DMXL1 – WD_REPEATS_REGION domain-containing protein in Gallus gallus [F1NV65]

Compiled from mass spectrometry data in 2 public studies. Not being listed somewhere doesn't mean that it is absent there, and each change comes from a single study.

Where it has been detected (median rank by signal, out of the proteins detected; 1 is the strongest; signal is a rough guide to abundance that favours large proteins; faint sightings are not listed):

• bursa of Fabricius (Gallus gallus with Reticuloendotheliosis virus)	no. 2900 of 5600 (1 study)

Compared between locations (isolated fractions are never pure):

• Gallus gallus embryo cells; migrasomes (collagen) vs cell body: 1.9x lower (n=3)
• Gallus gallus embryo cells; migrasomes (trypsin) vs cell body: 1.9x lower (n=2)